== Srl (Sarcalumenin) in Mus musculus [Q7TQ48] ==

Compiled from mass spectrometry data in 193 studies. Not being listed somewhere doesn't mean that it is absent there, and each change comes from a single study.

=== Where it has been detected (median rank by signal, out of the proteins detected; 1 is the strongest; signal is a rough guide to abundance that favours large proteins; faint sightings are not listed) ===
- rectus femoris muscle; #25 of 2700 (1 study)
- diaphragm; #46 of 6100 (1 study)
- extensor digitorum longus muscle; #46 of 3400 (2 studies, 24 to 67)
- muscle; #47 of 3500 (3 studies, 33 to 50)
- heart infarct border zone; #44 of 2900 (1 study)
- skeletal muscle; #48 of 3000 (18 studies, middle half 42 to 60)
- quadriceps muscle; #51 of 3100 (3 studies, 31 to 60)
- triceps brachii muscle; #41 of 2000 (1 study)
- flexor digitorum brevis muscle; #39 of 1700 (1 study)
- gastrocnemius muscle; #52 of 2300 (8 studies, middle half 46 to 59)
- tibialis anterior muscle; #52 of 1900 (4 studies, 39 to 69)
- skeletal muscle fibers; #46 of 1500 (3 studies, 29 to 160)
- left atrium; #91 of 5300 (2 studies, 36 to 150)
- heart; #73 of 3300 (39 studies, middle half 58 to 90)
- right atrium; #94 of 5500 (2 studies, 44 to 140)
- left ventricle; #88 of 4600 (7 studies, 45 to 140)
- heart left ventricle; #66 of 2500 (8 studies, middle half 58 to 66)
- cardiomyocytes; #53 of 1600 (4 studies, 27 to 100)
- right ventricle; #98 of 4800 (4 studies, 64 to 140)
- soleus muscle; #99 of 2700 (9 studies, middle half 57 to 120)
- muscle-tendon junction; #160 of 3400 (1 study)
- aortic root; #150 of 2400 (1 study)
- tendon; #230 of 3600 (1 study)
- C2C12 myotubes; #280 of 3700 (4 studies, 55 to 970)
- forepaw; #300 of 3500 (1 study)
- back skin; #320 of 3600 (1 study)
- muscle stem cells; #470 of 5900 (2 studies, 460 to 480)
- heart endothelial cells; #190 of 820 (1 study)
- cardiac outflow tract; #540 of 6200 (1 study)
- thoracic aorta; #660 of 7900 (1 study)
- embryonic heart ventricle; #240 of 500 (1 study)
- bone marrow; #1100 of 6200 (3 studies, 750 to 1200)
- lung neutrophils; #860 of 3800 (1 study)
- brown adipose tissue; #900 of 3800 (12 studies, middle half 670 to 2000)
- ear dermis; #660 of 2000 (1 study)
- muscle satellite cells; #800 of 2700 (1 study)
- subcutaneous white adipose tissue; #1500 of 6900 (2 studies, 1300 to 1700)
- skeletal muscle endothelial cells; #530 of 810 (1 study)
- neuroblastoma tumor; #1800 of 8200 (2 studies, 1300 to 2300)
- skin; #1000 of 2600 (4 studies, 420 to 1500)
- tail tendon; #1000 of 2300 (1 study)
- primary myoblasts; #1500 of 5000 (2 studies, 720 to 2300)
- dorsal root ganglion; #2000 of 7500 (2 studies, 190 to 3900)
- back skin dermis; #1000 of 1900 (1 study)
- lung; #1700 of 5000 (17 studies, middle half 1200 to 2100)
- forearm bone; #2100 of 6400 (1 study)
- colon (Mus musculus with Citrobacter rodentium); #1900 of 4700 (1 study)
- pelvis; #2300 of 6100 (1 study)
- sciatic nerve; #2400 of 6700 (4 studies, 570 to 3100)
- prostate; #1900 of 3100 (2 studies, 1500 to 2200)
- subcutaneous adipose tissue; #2700 of 6200 (2 studies, 220 to 5200)
- spinal cord neural stem cells; #2700 of 5400 (1 study)
- lung tumor; #2600 of 4400 (1 study)
- embryo head; #3500 of 7400 (1 study)
- mammary xenograft tumor (Homo sapiens with Mus musculus); #3800 of 8100 (1 study)
- spinal cord stem cell cultures; #3800 of 7700 (1 study)
- lineage-negative bone marrow cells; #2800 of 4000 (1 study)
- peritoneal exudate cells; #3100 of 4700 (1 study)
- adipose tissue; #3700 of 6500 (1 study)

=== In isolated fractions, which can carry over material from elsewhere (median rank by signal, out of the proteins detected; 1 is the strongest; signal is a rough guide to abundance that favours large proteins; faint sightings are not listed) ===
- gastrocnemius muscle, soluble fraction; #10 of 4300 (1 study)
- skeletal muscle, soluble fraction; #29 of 3100 (1 study)
- triceps brachii muscle, soluble fraction; #16 of 720 (1 study)
- skeletal muscle, integral membranes; #32 of 1100 (1 study)
- skeletal muscle, myofibrillar fraction; #36 of 1100 (1 study)
- heart, membranes; #74 of 3800 (2 studies, 40 to 110)
- heart left ventricle, soluble fraction; #86 of 3800 (1 study)
- triceps brachii muscle, myofibrillar fraction; #37 of 460 (1 study)
- heart, integral membranes; #61 of 1100 (1 study)
- skeletal muscle, cytosol; #80 of 1500 (1 study)
- skeletal muscle, insoluble fraction; #110 of 1800 (1 study)
- primary myoblasts, cytoplasm; #210 of 3800 (1 study)
- heart, decellularized extracellular matrix; #200 of 2600 (1 study)
- heart, mitochondria; #140 of 1400 (7 studies, 82 to 190)
- brown adipose tissue, mitochondria; #460 of 4300 (1 study)
- lung, extracellular vesicles; #480 of 2600 (1 study)
- bone marrow, membranes; #1400 of 8500 (1 study)
- lung, nuclear extract; #1700 of 7400 (1 study)

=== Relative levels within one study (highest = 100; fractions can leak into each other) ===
- skeletal muscle 100, heart 50, telencephalon 14, lung 14, down to cerebellum 12
- lung 100
- skeletal muscle 100, heart 57, bone marrow 3, lung 1, down to subcutaneous white adipose tissue 1
- paw skin 100, sciatic nerve 55, dorsal spinal cord 2

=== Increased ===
- AML1-ETO-driven vs MLL-AF9-driven leukemia — leukemia stem cell-enriched GFP+Kit+ bone marrow cells from mice transplanted with LSK cells transduced with an oncogene — quantified only in AML1-ETO (n=4)
- ERK inhibitor (24 h) vs DMSO — primary myoblasts isolated from mouse gastrocnemius muscle and expanded in culture — 9.4x (n=3)

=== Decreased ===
- T-cadherin siRNA vs control siRNA — C2C12 mouse myotubes — 2x (n=4)
- geriatric vs young, both with control GFP adenovirus — muscle stem cells from geriatric mice, cultured for 72 h vs muscle stem cells from young mice, cultured for 72 h — 2.2x (n=3)
- COX10 knockout vs wild type — gastrocnemius muscle of adult male mice — 1.6x (n=3)
- Ssbp1 knockout vs control — ultrapure mitochondria isolated from hearts of 17-week-old mice — 2.6x (n=5)
- heterozygous Chchd10 mutant knock-in vs wild type — heart tissue of mice — 2.4x (n=4)
- Tfam knockout vs control — Percoll-purified mitochondria from hearts of mice — 1.9x (n=2)
- Barth syndrome model vs wild type, both given solvent — heart tissue of mice — 2.1x (n=3)
- Rbm20 R636Q knock-in vs wild type — NP-40 soluble fraction of left ventricles of 14-17 week old mice — 1.4x (n=6)
- LPS vs saline control — lung of adult male C57BL/6 mice — 1.8x (n=3)
- Adh5 knockout vs wild type, both bleomycin-treated — lung of adult C57BL/6J mice — 1.5x (n=3)
- Tmed6 knockdown vs control — mouse MIN6 pancreatic beta-cells — 1.8x (n=4)
- Pkp2 conditional knockout vs control — right ventricle of mice — 1.4x (n=5)

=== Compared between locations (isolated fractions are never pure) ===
- cranial vs spinal motor neurons, both untreated at 0 h — Mus musculus — 3.4x higher (n=2)
- heart vs skeletal muscle — Mus musculus — 1.7x lower (n=4)
- lung vs kidney — Mus musculus — quantified only in lung (n=3)
- lung vs liver, ZT7 — Mus musculus nuclear extract — quantified only in Lung ZT7 (n=3)
- sorted mast cells vs total peritoneal exudate cells — Mus musculus — 3.6x lower (n=6)
- type IIb vs type I fibers — myosin-heavy-chain-immunolabeled, laser-microdissected skeletal muscle fibers from soleus and tibialis anterior of wild-type mice — 1.6x higher (n=15)